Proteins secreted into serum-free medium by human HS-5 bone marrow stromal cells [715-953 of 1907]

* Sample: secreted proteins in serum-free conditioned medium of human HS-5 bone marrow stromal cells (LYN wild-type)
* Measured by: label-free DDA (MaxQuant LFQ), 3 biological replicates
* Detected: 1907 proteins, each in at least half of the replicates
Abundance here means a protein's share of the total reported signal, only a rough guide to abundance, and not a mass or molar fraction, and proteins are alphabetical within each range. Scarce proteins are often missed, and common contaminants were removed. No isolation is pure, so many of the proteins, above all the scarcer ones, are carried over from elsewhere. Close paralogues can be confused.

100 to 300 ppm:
ADSS2 (Adenylosuccinate synthetase isozyme 2) [P30520]; AK1 (Adenylate kinase isoenzyme 1) [P00568]; AKAP12 (A-kinase anchor protein 12) [Q02952]; ALDH9A1 (4-trimethylaminobutyraldehyde dehydrogenase) [P49189]; ALDOC (Fructose-bisphosphate aldolase C) [P09972]; ARF1/ARF3 (ADP-ribosylation factor 1) [P84077]; ARPC1B (Actin-related protein 2/3 complex subunit 1B) [O15143]; ARPC4 (Actin-related protein 2/3 complex subunit 4) [P59998]; ATOX1 (Copper transport protein ATOX1) [O00244]; ATP5IF1 (ATPase inhibitor, mitochondrial) [Q9UII2]; ATP6AP2 (Renin receptor) [O75787]; BCAP31 (B-cell receptor-associated protein 31) [P51572]; BOLA2 (BolA-like protein 2) [Q9H3K6]; C1QTNF3 (Complement C1q tumor necrosis factor-related protein 3) [Q9BXJ4]; CHMP4B (Charged multivesicular body protein 4b) [Q9H444]; CHORDC1 (Cysteine and histidine-rich domain-containing protein 1) [Q9UHD1]; CLTB (Clathrin light chain B) [P09497]; CNBP (CCHC-type zinc finger nucleic acid binding protein) [P62633]; CNN3 (Calponin-3) [Q15417]; COL4A2 (Collagen alpha-2(IV) chain) [P08572]; COPS2 (COP9 signalosome complex subunit 2) [P61201]; COPS4 (COP9 signalosome complex subunit 4) [Q9BT78]; CPVL (Probable serine carboxypeptidase CPVL) [Q9H3G5].
CSF2 (Granulocyte-macrophage colony-stimulating factor) [P04141]; DBN1 (Drebrin) [Q16643]; DCTD (Deoxycytidylate deaminase) [P32321]; DDT/DDTL (D-dopachrome decarboxylase) [P30046]; DEFA3/DEFA1 (Neutrophil defensin 3) [P59666]; DNPEP (Aspartyl aminopeptidase) [Q9ULA0]; DPP3 (Dipeptidyl peptidase 3) [Q9NY33]; DYNLRB1/DYNLRB2 (Dynein light chain roadblock-type 1) [Q9NP97]; EFEMP2 (EGF-containing fibulin-like extracellular matrix protein 2) [O95967]; EIF1AX/EIF1AY (Eukaryotic translation initiation factor 1A, X-chromosomal) [P47813]; EIF2A (Eukaryotic translation initiation factor 2A) [Q9BY44]; EIF3D (Eukaryotic translation initiation factor 3 subunit D) [O15371]; EIF3H (Eukaryotic translation initiation factor 3 subunit H) [O15372]; EIF4A3 (Eukaryotic initiation factor 4A-III) [P38919]; EIF4E (Eukaryotic translation initiation factor 4E) [P06730]; EXTL2 (Exostosin-like 2) [Q9UBQ6]; FEN1 (Flap endonuclease 1) [P39748]; GM2A (Ganglioside GM2 activator) [P17900]; GNS (N-acetylglucosamine-6-sulfatase) [P15586]; GSN (Gelsolin) [P06396]; GSPT1 (Eukaryotic peptide chain release factor GTP-binding subunit ERF3A) [P15170]; H4C1 (Histone H4) [P62805]; HMGA2 (High mobility group protein HMGI-C) [P52926].
HMGB3 (High mobility group protein B3) [O15347]; IGF2 (Insulin-like growth factor 2) [P01344]; IL1B (Interleukin-1 beta) [P01584]; IPO9 (Importin-9) [Q96P70]; JPT2 (Jupiter microtubule associated homolog 2) [Q9H910]; KARS1 (Lysine--tRNA ligase) [Q15046]; KHSRP (Far upstream element-binding protein 2) [Q92945]; KPNA4 (Importin subunit alpha-3) [O00629]; KYNU (Kynureninase) [Q16719]; LGMN (Legumain) [Q99538]; LMAN1 (Protein ERGIC-53) [P49257]; LRRFIP2 (Leucine-rich repeat flightless-interacting protein 2) [Q9Y608]; MAT2B (Methionine adenosyltransferase 2 subunit beta) [Q9NZL9]; MET (Hepatocyte growth factor receptor) [P08581]; MIX23 (Protein MIX23) [Q4VC31]; MKI67 (Proliferation marker protein Ki-67) [P46013]; MTAP (S-methyl-5'-thioadenosine phosphorylase) [Q13126]; MYDGF (Myeloid-derived growth factor) [Q969H8]; NANS (N-acetylneuraminate-9-phosphate synthase) [Q9NR45]; NDRG1 (Protein NDRG1) [Q92597]; NMT1 (Glycylpeptide N-tetradecanoyltransferase 1) [P30419]; NT5DC1 (5'-nucleotidase domain-containing protein 1) [Q5TFE4]; NT5E (5'-nucleotidase) [P21589].
OTUB1 (Ubiquitin thioesterase OTUB1) [Q96FW1]; PABPC4 (Polyadenylate-binding protein 4) [Q13310]; PAFAH1B2 (Platelet-activating factor acetylhydrolase IB subunit alpha2) [P68402]; PAK2 (Serine/threonine-protein kinase PAK 2) [Q13177]; PCSK9 (Proprotein convertase subtilisin/kexin type 9) [Q8NBP7]; PDIA6 (Protein disulfide-isomerase A6) [Q15084]; PDLIM1 (PDZ and LIM domain protein 1) [O00151]; PFAS (Phosphoribosylformylglycinamidine synthase) [O15067]; PFDN6 (Prefoldin subunit 6) [O15212]; PLXNB2 (Plexin-B2) [O15031]; PNN (Pinin) [Q9H307]; POSTN (Periostin) [Q15063]; PPP1R14B (Protein phosphatase 1 regulatory subunit 14B) [Q96C90]; PPP2CA (Serine/threonine-protein phosphatase 2A catalytic subunit alpha isoform) [P67775]; PPT1 (Palmitoyl-protein thioesterase 1) [P50897]; PRKACA/PRKACB (cAMP-dependent protein kinase catalytic subunit alpha) [P17612]; PRKAR1A (cAMP-dependent protein kinase type I-alpha regulatory subunit) [P10644]; PSAT1 (Phosphoserine aminotransferase) [Q9Y617]; PSMB2 (Proteasome subunit beta type-2) [P49721]; PSMD1 (26S proteasome non-ATPase regulatory subunit 1) [Q99460]; PSMD12 (26S proteasome non-ATPase regulatory subunit 12) [O00232]; PSMD6 (26S proteasome non-ATPase regulatory subunit 6) [Q15008]; PTK7 (Inactive tyrosine-protein kinase 7) [Q13308].
PTPA (Serine/threonine-protein phosphatase 2A activator) [Q15257]; PUF60 (Poly(U)-binding-splicing factor PUF60) [Q9UHX1]; RAC1/RAC3 (Ras-related C3 botulinum toxin substrate 1) [P63000]; RANBP3 (Ran-binding protein 3) [Q9H6Z4]; RNASE4 (Ribonuclease 4) [P34096]; RNASET2 (Ribonuclease T2) [O00584]; RNPEP (Aminopeptidase B) [Q9H4A4]; RPL11 (Large ribosomal subunit protein uL5) [P62913]; RPL4 (Large ribosomal subunit protein uL4) [P36578]; RPS3A (Small ribosomal subunit protein eS1) [P61247]; RPS8 (Small ribosomal subunit protein eS8) [P62241]; RTRAF (RNA transcription, translation and transport factor protein) [Q9Y224]; RUVBL2 (RuvB-like 2) [Q9Y230]; S100A10 (Protein S100-A10) [P60903]; SEC22B (Vesicle-trafficking protein SEC22b) [O75396]; SEC23A (Protein transport protein Sec23A) [Q15436]; SERPINB8 (Serpin B8) [P50452]; SEZ6L2 (Seizure 6-like protein 2) [Q6UXD5]; SF3A3 (Splicing factor 3A subunit 3) [Q12874]; SGTA (Small glutamine-rich tetratricopeptide repeat-containing protein alpha) [O43765]; SLC3A2 (Amino acid transporter heavy chain SLC3A2) [P08195]; SLIT2 (Slit homolog 2 protein) [O94813]; SNRNP200 (U5 small nuclear ribonucleoprotein 200 kDa helicase) [O75643].
SNRNP70 (U1 small nuclear ribonucleoprotein 70 kDa) [P08621]; SNRPF (Small nuclear ribonucleoprotein F) [P62306]; SORD (Sorbitol dehydrogenase) [Q00796]; SQSTM1 (Sequestosome-1) [Q13501]; SRP9 (Signal recognition particle 9 kDa protein) [P49458]; SRRM2 (Serine/arginine repetitive matrix protein 2) [Q9UQ35]; SRSF3 (Serine/arginine-rich splicing factor 3) [P84103]; TCEA1 (Transcription elongation factor A protein 1) [P23193]; TRIM28 (Transcription intermediary factor 1-beta) [Q13263]; TRIP10 (Cdc42-interacting protein 4) [Q15642]; TSNAX (Translin-associated protein X) [Q99598]; UBE2D3/UBE2D2 (Ubiquitin-conjugating enzyme E2 D3) [P61077]; UCHL3 (Ubiquitin carboxyl-terminal hydrolase isozyme L3) [P15374]; UGDH (UDP-glucose 6-dehydrogenase) [O60701]; USO1 (General vesicular transport factor p115) [O60763]; VAPB (Vesicle-associated membrane protein-associated protein B/C) [O95292]; VCAN (Versican core protein) [P13611]; VPS26A (Vacuolar protein sorting-associated protein 26A) [O75436]; VPS35 (Vacuolar protein sorting-associated protein 35) [Q96QK1]; WDR12 (Ribosome biogenesis protein WDR12) [Q9GZL7].

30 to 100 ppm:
ACAT1 (Acetyl-CoA acetyltransferase, mitochondrial) [P24752]; ACP1 (Low molecular weight phosphotyrosine protein phosphatase) [P24666]; ACTL6A (Actin-like protein 6A) [O96019]; ADSL (Adenylosuccinate lyase) [P30566]; ANGPTL4 (Angiopoietin-related protein 4) [Q9BY76]; ANTXR1 (Anthrax toxin receptor 1) [Q9H6X2]; BMPER (BMP-binding endothelial regulator protein) [Q8N8U9]; CAPRIN1 (Caprin-1) [Q14444]; CARM1 (Histone-arginine methyltransferase CARM1) [Q86X55]; CCL7 (C-C motif chemokine 7) [P80098]; CD82 (CD82 antigen) [P27701]; CDCP1 (CUB domain-containing protein 1) [Q9H5V8]; COL5A2 (Collagen alpha-2(V) chain) [P05997].
COL7A1 (Collagen alpha-1(VII) chain) [Q02388]; COPS3 (COP9 signalosome complex subunit 3) [Q9UNS2]; CRKL (Crk-like protein) [P46109]; DAP (Death-associated protein 1) [P51397]; DHX15 (ATP-dependent RNA helicase DHX15) [O43143]; DUT (Deoxyuridine 5'-triphosphate nucleotidohydrolase, mitochondrial) [P33316]; EFHD2 (EF-hand domain-containing protein D2) [Q96C19]; EGFR (Epidermal growth factor receptor) [P00533]; EIF3K (Eukaryotic translation initiation factor 3 subunit K) [Q9UBQ5]; EIF4A2 (Eukaryotic initiation factor 4A-II) [Q14240]; ELOB (Elongin-B) [Q15370]; ENG (Endoglin) [P17813]; ENSA (Alpha-endosulfine) [O43768].
ERO1A (ERO1-like protein alpha) [Q96HE7]; FBLN5 (Fibulin-5) [Q9UBX5]; FLRT2 (Leucine-rich repeat transmembrane protein FLRT2) [O43155]; G3BP2 (Ras GTPase-activating protein-binding protein 2) [Q9UN86]; GART (Trifunctional purine biosynthetic protein adenosine-3) [P22102]; GAS6 (Growth arrest-specific protein 6) [Q14393]; GMFB (Glia maturation factor beta) [P60983]; HADH (Hydroxyacyl-coenzyme A dehydrogenase, mitochondrial) [Q16836]; IARS1 (Isoleucine--tRNA ligase, cytoplasmic) [P41252]; IGFBP2 (Insulin-like growth factor-binding protein 2) [P18065]; IL6ST (Interleukin-6 receptor subunit beta) [P40189]; ISG15 (Ubiquitin-like protein ISG15) [P05161]; KPNA2 (Importin subunit alpha-1) [P52292].
LACTB2 (Endoribonuclease LACTB2) [Q53H82]; LIMA1 (LIM domain and actin-binding protein 1) [Q9UHB6]; LMAN2 (Vesicular integral-membrane protein VIP36) [Q12907]; LRRC15 (Leucine-rich repeat-containing protein 15) [Q8TF66]; MAN1B1 (Endoplasmic reticulum mannosyl-oligosaccharide 1,2-alpha-mannosidase) [Q9UKM7]; MANF (Mesencephalic astrocyte-derived neurotrophic factor) [P55145]; MAP1B (Microtubule-associated protein 1B) [P46821]; MGAT5 (Alpha-1,6-mannosylglycoprotein 6-beta-N-acetylglucosaminyltransferase A) [Q09328]; MOB1A/MOB1B (MOB kinase activator 1A) [Q9H8S9]; NAA15 (N-alpha-acetyltransferase 15, NatA auxiliary subunit) [Q9BXJ9]; NAPA (Alpha-soluble NSF attachment protein) [P54920]; NAXE (NAD(P)H-hydrate epimerase) [Q8NCW5]; NFASC (Neurofascin) [O94856].
NOTCH2 (Neurogenic locus notch homolog protein 2) [Q04721]; NTN1 (Netrin-1) [O95631]; NUDT5 (ADP-sugar pyrophosphatase) [Q9UKK9]; OXCT1 (Succinyl-CoA:3-ketoacid coenzyme A transferase 1, mitochondrial) [P55809]; P3H1 (Prolyl 3-hydroxylase 1) [Q32P28]; PAFAH1B3 (Platelet-activating factor acetylhydrolase IB subunit alpha1) [Q15102]; PAMR1 (Inactive serine protease PAMR1) [Q6UXH9]; PDGFC (Platelet-derived growth factor C) [Q9NRA1]; PITPNA (Phosphatidylinositol transfer protein alpha isoform) [Q00169]; PLAT (Tissue-type plasminogen activator) [P00750]; PPP1R12A (Protein phosphatase 1 regulatory subunit 12A) [O14974]; PPP5C (Serine/threonine-protein phosphatase 5) [P53041]; PRRC2C (Protein PRRC2C) [Q9Y520].
PSMB8 (Proteasome subunit beta type-8) [P28062]; PSMD10 (26S proteasome non-ATPase regulatory subunit 10) [O75832]; PSMD11 (26S proteasome non-ATPase regulatory subunit 11) [O00231]; PSMD3 (26S proteasome non-ATPase regulatory subunit 3) [O43242]; PTER (N-acetyltaurine hydrolase) [Q96BW5]; PTGR1 (Prostaglandin reductase 1) [Q14914]; RBM3 (RNA-binding protein 3) [P98179]; RPL15 (Large ribosomal subunit protein eL15) [P61313]; RPL17 (Large ribosomal subunit protein uL22) [P18621]; RPL23A (Large ribosomal subunit protein uL23) [P62750]; RPL29 (Large ribosomal subunit protein eL29) [P47914]; RPL3 (Large ribosomal subunit protein uL3) [P39023]; RPL7A (Large ribosomal subunit protein eL8) [P62424].
RPLP1 (Large ribosomal subunit protein P1) [P05386]; RPS3 (Small ribosomal subunit protein uS3) [P23396]; RPS4X/RPS4Y2 (Small ribosomal subunit protein eS4, X isoform) [P62701]; RPS6 (Small ribosomal subunit protein eS6) [P62753]; RTCB (RNA-splicing ligase RtcB homolog) [Q9Y3I0]; RTN4 (Reticulon-4) [Q9NQC3]; SARS1 (Serine--tRNA ligase, cytoplasmic) [P49591]; SEPTIN9 (Septin-9) [Q9UHD8]; SF3A2 (Splicing factor 3A subunit 2) [Q15428]; SMS (Spermine synthase) [P52788]; SNRPA (U1 small nuclear ribonucleoprotein A) [P09012]; SNRPD3 (Small nuclear ribonucleoprotein Sm D3) [P62318]; SNX2 (Sorting nexin-2) [O60749].
SUGT1 (Protein SGT1 homolog) [Q9Y2Z0]; SUSD5 (Sushi domain-containing protein 5) [O60279]; TBL1XR1 (F-box-like/WD repeat-containing protein TBL1XR1) [Q9BZK7]; TGOLN2 (Trans-Golgi network integral membrane protein 2) [O43493]; TMEM132A (Transmembrane protein 132A) [Q24JP5]; TOR1B (Torsin-1B) [O14657]; TUBA1C (Tubulin alpha-1C chain) [Q9BQE3]; UBAP2L (Ubiquitin-associated protein 2-like) [Q14157]; UPP1 (Uridine phosphorylase 1) [Q16831]; VASP (Vasodilator-stimulated phosphoprotein) [P50552]; XPNPEP1 (Xaa-Pro aminopeptidase 1) [Q9NQW7]; YARS1 (Tyrosine--tRNA ligase, cytoplasmic) [P54577]; ZYX (Zyxin) [Q15942].